# Mus musculus Tsen15 (tRNA-splicing endonuclease subunit Sen15)

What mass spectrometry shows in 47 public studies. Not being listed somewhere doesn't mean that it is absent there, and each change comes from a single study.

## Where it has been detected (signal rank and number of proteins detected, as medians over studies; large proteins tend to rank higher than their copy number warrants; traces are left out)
• neural progenitor cells; no. 1200 of 6300 (1 study)
• pluripotent stem cells; no. 2700 of 7000 (1 study)
• muscle stem cells; no. 2700 of 6900 (1 study)
• NIH-3T3 cells; no. 2800 of 6800 (2 studies, 930 to 4600)
• embryonic stem cells; no. 2600 of 5800 (6 studies, 1400 to 4000)
• Hepa 1-6 cells; no. 2800 of 6100 (2 studies, 1200 to 4400)
• mammary tumor cells; no. 1800 of 2700 (1 study)
• bone marrow inflammatory monocytes; no. 3000 of 6700 (1 study)
• Pfa1 cells; no. 2500 of 4100 (1 study)
• ovary; no. 3500 of 7900 (1 study)
• NCU10K cells; no. 2500 of 3600 (1 study)
• posterior presomitic mesoderm; no. 3800 of 7400 (1 study)
• anterior presomitic mesoderm; no. 3800 of 7500 (1 study)
• B16-F10 cells; no. 3800 of 7400 (1 study)
• CD8+ T cells; no. 4000 of 7900 (1 study)
• somites; no. 4000 of 7500 (1 study)
• neuroblastoma tumor; no. 4200 of 8200 (2 studies, 3500 to 5000)
• embryonic fibroblasts; no. 4300 of 7700 (5 studies, 2500 to 5700)
• lung; no. 4000 of 6300 (1 study)
• CGR8 cells; no. 3900 of 6000 (1 study)
• spleen; no. 4800 of 8300 (3 studies, 4200 to 5600)
• immortalized bone marrow-derived macrophages; no. 4300 of 6300 (1 study)
• pancreatic cancer cells; no. 4700 of 7100 (1 study)
• pancreatic islets; no. 5300 of 8500 (2 studies, 5300 to 5400)
• blood progenitor cells; no. 5300 of 8300 (1 study)

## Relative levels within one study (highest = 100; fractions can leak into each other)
• paw skin 100, dorsal root ganglion 23, sciatic nerve 23, dorsal spinal cord 14
• fractions of neural stem cells: cytosol 100, whole 76, nucleus 37

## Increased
• mouse embryonic stem cell-derived gastruloids | 72 h vs 0 h | 1.8x (n=3)
• mouse embryonic stem cell-derived gastruloids | 96 h vs 0 h | 1.5x (n=3)
• mouse embryonic stem cell-derived gastruloids | 120 h vs 0 h | 1.6x (n=3)
• sorted male germ cells from mouse testis | zygotene vs leptotene spermatocytes | 2.9x (n=3)

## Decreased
• mouse EPP2 pancreatic cancer cells with doxycycline-induced Cas9 | Ctu1 knockout vs control, both with 50 nM rapamycin | 1.7x (n=5)
• mouse macrophages in culture | Neisseria OMVs (50 µg/mL, 24 h) vs PBS | 1.8x (n=3)
• oocytes isolated from mouse ovaries | postnatal day 15 vs day 10 | 3.3x (n=6)
• spleen of C57BL/6J mice | 4 weeks vs 1 week of age | 1.6x (n=10)

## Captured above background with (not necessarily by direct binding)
• nucleic acid affinity pull-downs from lysates of mouse RAW 264.7 macrophages | 5' triphosphate ssRNA vs 5' hydroxyl ssRNA | quantified only in ssRNA-PPP (n=4)
• nucleic acid affinity pull-downs from lysates of mouse RAW 264.7 macrophages | 5' triphosphate dsRNA vs 5' hydroxyl dsRNA | quantified only in dsRNA-PPP (n=4)

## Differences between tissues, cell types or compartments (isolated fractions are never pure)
• mouse neural stem cells | nucleus vs whole cell input | 2x lower (n=4)
• mouse neural stem cells | nucleus vs cytosol | 2.7x lower (n=4)

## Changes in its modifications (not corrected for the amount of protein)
• S7 phosphorylation (Q8R3W5): mouse embryonic stem cells (E14TG2a) differentiated towards epiblast-like cells | 72 h of epiblast-like cell induction vs untreated | 2x higher (n=4)